Tyrosine-protein kinase ZAP-70 (ZAP70), Homo sapiens

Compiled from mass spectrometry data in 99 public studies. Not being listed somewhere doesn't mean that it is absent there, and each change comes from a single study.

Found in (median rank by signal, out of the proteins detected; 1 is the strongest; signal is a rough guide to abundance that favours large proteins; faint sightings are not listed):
- melanoma [no. 120 of 7300 (1 study)]
- memory T cells [no. 260 of 5500 (1 study)]
- MOLT-4 cells [no. 280 of 5600 (2 studies, 250 to 300)]
- CD4+CCR6+ T cells [no. 300 of 5000 (1 study)]
- naive T cells [no. 380 of 5400 (1 study)]
- CD3+ T cells [no. 320 of 3100 (1 study)]
- T-ALL cells [no. 410 of 4800 (2 studies, 370 to 450)]
- MOLT-16 cells [no. 350 of 3400 (1 study)]
- PEER cells [no. 370 of 3400 (1 study)]
- conventional CD4+ T cells [no. 370 of 3000 (1 study)]
- activated CD4+ T cells [no. 410 of 3400 (1 study)]
- CD4+ T cells [no. 510 of 5200 (4 studies, 420 to 1700)]
- regulatory T cells [no. 400 of 3100 (1 study)]
- JJN-3 cells [no. 670 of 8400 (1 study)]
- thymus [no. 400 of 3100 (1 study)]
- induced regulatory T cells [no. 460 of 3500 (1 study)]
- LOUCY cells [no. 480 of 3600 (1 study)]
- CCRF-CEM cells [no. 500 of 3600 (1 study)]
- CD8+ CAR-T cells [no. 670 of 6400 (1 study)]
- ALL-SIL cells [no. 500 of 3300 (1 study)]
- Jurkat cells [no. 670 of 5600 (19 studies, middle half 580 to 880)]
- HPB-ALL cells [no. 560 of 3200 (1 study)]
- CD4+ CAR-T cells [no. 720 of 5100 (1 study)]
- peripheral blood mononuclear cells [no. 820 of 5900 (5 studies, 430 to 2200)]
- T cells [no. 680 of 3700 (7 studies, 360 to 1100)]
- umbilical cord blood [no. 530 of 2200 (1 study)]
- KG-1a cells [no. 940 of 6000 (1 study)]
- P12-ICHIKAWA cells [no. 710 of 3300 (1 study)]
- LP-1 cells [no. 1100 of 8100 (1 study)]
- CD8+ T cells [no. 620 of 2400 (4 studies, 420 to 880)]
- KARPAS-45 cells [no. 740 of 3400 (1 study)]
- RS4;11 cells [no. 1200 of 5800 (1 study)]
- saliva [no. 500 of 1000 (1 study)]
- SEM cells [no. 1500 of 8100 (1 study)]
- SW480 cells [no. 1500 of 7900 (5 studies, 340 to 4300)]
- HSB-2 cells [no. 1200 of 3300 (1 study)]
- lymphoma cell lines [no. 2000 of 9100 (1 study)]
- NALM-6 cells [no. 2300 of 8100 (1 study)]
- SUP-T1 cells [no. 1400 of 2700 (2 studies, 1100 to 1600)]
- neutrophils [no. 2000 of 5000 (1 study)]
- MV4-11 cells [no. 2600 of 8400 (2 studies, 2500 to 2600)]
- OPM-2 cells [no. 2600 of 8100 (1 study)]
- tonsil [no. 2100 of 5000 (1 study)]
- embryoid bodies [no. 2300 of 4700 (1 study)]
- Kasumi-1 cells [no. 2700 of 5900 (1 study)]
- chronic lymphocytic leukemia cells [no. 2200 of 3800 (3 studies, 910 to 2200)]
- KG-1 cells [no. 2900 of 6000 (1 study)]
- oral squamous cell carcinoma [no. 2500 of 4600 (1 study)]
- pleura [no. 2900 of 5500 (1 study)]
- vertebra bone marrow [no. 3100 of 5400 (1 study)]
- kidney [no. 3400 of 6400 (1 study)]
- K562 cells [no. 4000 of 8300 (2 studies, 3100 to 4900)]
- SK-N-BE(2) cells [no. 3900 of 7600 (1 study)]
- mobilized peripheral blood CD34+ cells [no. 4100 of 8300 (1 study)]
- JeKo-1 cells [no. 3400 of 5500 (1 study)]
- OCI-AML3 cells [no. 3600 of 6000 (1 study)]
- NCI-H929 cells [no. 4300 of 8500 (1 study)]
- leukemic stem/progenitor cells [no. 4200 of 7800 (1 study)]
- pelvis bone marrow [no. 3600 of 5500 (1 study)]
- metastatic pancreatic ductal adenocarcinoma tumor [no. 4300 of 7000 (1 study)]
- iPSC-derived cardiac cells [no. 4300 of 6800 (1 study)]
- HL-60 cells [no. 4000 of 5700 (1 study)]
- ML-2 cells [no. 4000 of 5800 (1 study)]
- head and neck squamous cell carcinoma tumor [no. 5100 of 9200 (1 study)]
- colon organoids [no. 4900 of 7500 (1 study)]
- CD34+ hematopoietic stem/progenitor cells [no. 4800 of 7000 (1 study)]
- pancreatic tumor [no. 5300 of 8200 (2 studies, 5000 to 5700)]
- SW620 cells [no. 5400 of 7900 (1 study)]
- colorectal tumor [no. 6300 of 10000 (1 study)]

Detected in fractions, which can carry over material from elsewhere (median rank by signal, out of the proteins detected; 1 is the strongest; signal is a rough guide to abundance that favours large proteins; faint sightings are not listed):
- BEL-1 cells, cell surface [no. 210 of 2300 (1 study)]
- KE-37 cells, centrosomes [no. 250 of 3000 (1 study)]
- CD4+ T cells, cell surface [no. 110 of 420 (1 study)]
- Jurkat cells, extracellular vesicles [no. 460 of 4100 (2 studies, 330 to 590)]
- primary NK cells, extracellular vesicles [no. 480 of 1700 (1 study)]
- C91/PL cells, virions (Homo sapiens with Human T-lymphotropic virus 1) [no. 600 of 2100 (1 study)]
- BLaER1 cells, chromatin [no. 1300 of 4800 (1 study)]

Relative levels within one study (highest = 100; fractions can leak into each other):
- BEL-1 cells cell surface 100, KOPN-8 cells cell surface 10, SEM cells cell surface 7, RS4;11 cells cell surface 5, down to SUP-B15 cells cell surface 1
- KG-1a cells 100, RS4;11 cells 75, Kasumi-1 cells 20, OCI-AML3 cells 19, down to UT-7 cells 2
- COG-LL-402h cells 100, TALL-104 cells 91, MOLT-4 cells 90, RPMI-8402 cells 88, down to REH cells 18
- Jurkat cells 100, HEK293T cells 38, SK-N-AS cells 28, CAL-33 cells 27
- adipocytes 100, white adipose tissue 55, stromal vascular fraction 32
- Jurkat cells 100
- H929 cells extracellular vesicles 100

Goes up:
- EBV infection (4 days) vs uninfected — primary B cells isolated from human peripheral blood and cultured — 2.1× (n=3)
- EBV infection (7 days) vs uninfected — primary B cells isolated from human peripheral blood and cultured — 2.7× (n=3)
- EBV infection (14 days) vs uninfected — primary B cells isolated from human peripheral blood and cultured — 2.6× (n=3)
- EBV infection (28 days) vs uninfected — primary B cells isolated from human peripheral blood and cultured — 1.9× (n=3)
- day 4 of differentiation vs day 0 iPSCs — human Ff-I01 iPSCs differentiated into hepatocyte-like cells in 2D culture — 45× (n=2)
- day 7 of differentiation vs day 0 iPSCs — human Ff-I01 iPSCs differentiated into hepatocyte-like cells in 2D culture — 17× (n=3)
- day 9 of differentiation vs day 0 iPSCs — human Ff-I01 iPSCs differentiated into hepatocyte-like cells in 2D culture — 7.3× (n=3)
- day 11 of differentiation vs day 0 iPSCs — human Ff-I01 iPSCs differentiated into hepatocyte-like cells in 2D culture — 4.5× (n=3); this study has 3 more such comparisons
- hepatocellular carcinoma tumor vs adjacent non-tumor tissue — liver tissue from patients with hepatocellular carcinoma — 2.3× (n=124)
- 100 mM ethanol for 48 h vs untreated — human VL-17A cells (HepG2 derivative overexpressing alcohol dehydrogenase and CYP2E1) — 1.7× (n=5)

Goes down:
- 24 h after induction vs uninduced, both DMSO vehicle — chromatin fraction of human BLaER1 cells — 1.7× (n=3)
- day 60 vs day 5 of maturation, wild type — human iPSC-derived cardiomyocytes — quantified only in WT day 5 (n=3)
- SW620 vs SW480 cells — human SW620 colorectal adenocarcinoma cells vs human SW480 colorectal adenocarcinoma cells — 2.2× (n=3)
- chronic vs acute stimulation at day 6 — in vitro stimulated primary human T cells — 1.6× (n=3)

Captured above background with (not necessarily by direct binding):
- UltraID-MALT1 wild type vs UltraID-P2A-MALT1 control — streptavidin pull-downs of biotin-labelled proteins from MALT1-knockout Jurkat cells reconstituted with UltraID constructs — quantified only in UltraID-MALT1 wt (n=3)

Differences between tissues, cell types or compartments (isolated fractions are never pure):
- primary adipocytes vs stromal vascular fraction — Homo sapiens — 3.1× higher (n=7)
- nucleus vs cytosol, resting cells — Homo sapiens CD4+ T cells — 3.4× lower (n=3)
- membrane/organelle fraction vs cytosol, resting cells — Homo sapiens CD4+ T cells — 2.8× lower (n=3)
- CD8+ T cells vs B cells — Homo sapiens — quantified only in CD8 T cells (n=4)
- 100,000 g pellet vs 10,000 g pellet — extracellular vesicles from conditioned medium of human Jurkat cells — 2.1× higher (n=3)
- monocytes vs CD8+ T cells — Homo sapiens — quantified only in CD8 T cells (n=4)
- RS4;11 B-ALL cells vs EBV B lymphoblastoid cells — Homo sapiens cell surface — 6.8× higher (n=3)
- whole adipose tissue vs stromal vascular fraction — Homo sapiens — 1.7× higher (n=7)

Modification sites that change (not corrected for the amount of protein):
- S301 phosphorylation (P43403): 30 min anti-IgM stimulation vs unstimulated, both with DMSO solvent — human BL-2 Burkitt lymphoma cells — 1.9× higher (n=2)
- Y248 phosphorylation (P43403): 30 min anti-IgM stimulation vs unstimulated, both with DMSO solvent — human BL-2 Burkitt lymphoma cells — 7.6× higher (n=2)
- Y292 phosphorylation (P43403): 30 min anti-IgM stimulation vs unstimulated, both with DMSO solvent — human BL-2 Burkitt lymphoma cells — 2× higher (n=2)
- Y319 phosphorylation (P43403): 30 min anti-IgM stimulation vs unstimulated, both with DMSO solvent — human BL-2 Burkitt lymphoma cells — 1.7× higher (n=2)
- Y492 phosphorylation (P43403): 30 min anti-IgM stimulation vs unstimulated, both with DMSO solvent — human BL-2 Burkitt lymphoma cells — 2.6× higher (n=2)